Title: Entpd7 Ectonucleoside triphosphate diphosphohydrolase 7, Mus musculus

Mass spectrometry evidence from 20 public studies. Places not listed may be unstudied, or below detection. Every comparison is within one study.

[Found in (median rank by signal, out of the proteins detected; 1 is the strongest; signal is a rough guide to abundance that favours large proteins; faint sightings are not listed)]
NSC-34 cells | no. 3200 of 6300 (1 study)
sublingual gland | no. 2600 of 3900 (1 study)
embryonic fibroblasts | no. 3500 of 6600 (2 studies, 2800 to 4300)
ileum | no. 3500 of 6100 (1 study)
proximal colon | no. 3700 of 5900 (1 study)
pancreas | no. 4200 of 7400 (2 studies, 4100 to 4200)
N9 microglia | no. 3900 of 6300 (1 study)
IMG microglial cells | no. 4600 of 7800 (2 studies, 3700 to 5400)
intestine | no. 4700 of 7800 (2 studies, 4300 to 5100)
MIN6 cells | no. 5400 of 8300 (1 study)

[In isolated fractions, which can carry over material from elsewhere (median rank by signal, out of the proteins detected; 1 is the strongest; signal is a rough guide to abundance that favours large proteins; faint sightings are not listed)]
intestine, integral membranes | no. 570 of 1900 (1 study)

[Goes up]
Compound 27 Elovl1 inhibitor (7 days) vs vehicle — membrane fraction of bone marrow cells from INR leukemic mice co-cultured with bone marrow endothelial cells — 1.8x (n=3)
wild-type C. rodentium-attached cells (6 dpi) vs uninfected — EpCAM+ colonic epithelial cells sorted from distal colon of C57BL/6 mice — 1.8x (n=3)
CRM12 C. rodentium-attached cells (6 dpi) vs uninfected — EpCAM+ colonic epithelial cells sorted from distal colon of C57BL/6 mice — 1.7x (n=3)
wild-type Citrobacter rodentium infection vs uninfected — intestinal epithelial cells isolated from the colon of mice — 1.4x (n=2)
differentiated enterocyte-like state (Wnt inhibition with IWP-2) vs crypt-like state (Wnt stimulation with CHIR99021) — mini-gut organoids grown from mouse Lgr5+ intestinal stem cells in Matrigel — 2.2x (n=3)
differentiated (Wnt inhibition, IWP-2) vs crypt-like (Wnt stimulation, CHIR99021) — mini-gut organoids grown in Matrigel from mouse Lgr5+ intestinal stem cells — 2.2x (n=3)
imiquimod with vehicle gel vs vehicle gel only — back skin of adult mice — 4.2x (n=6)
IL-1β and IL-23 (psoriatic) vs IL-7 alone (homeostatic) — in vitro-expanded IL-17-producing γδ T cells from mouse lymph nodes — 1.5x (n=12)

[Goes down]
TLR9 ligand added vs none, in wild-type B cells stimulated with anti-IgM and anti-CD40 — splenic CD23+ B cells from mice, purified and stimulated in vitro — 1.4x (n=4)
TLR9 ligand added vs none, in Rock1 knockout B cells stimulated with anti-IgM and anti-CD40 — splenic CD23+ B cells from mice, purified and stimulated in vitro — 1.4x (n=4)
zileuton vs vehicle gel, both with imiquimod — back skin of adult mice — 1.7x (n=6)
cligosiban vs vehicle gel, both with imiquimod — back skin of adult mice — 2.4x (n=6)
anti-IL-17RA antibody vs vehicle gel, both with imiquimod — back skin of adult mice — 2.1x (n=6)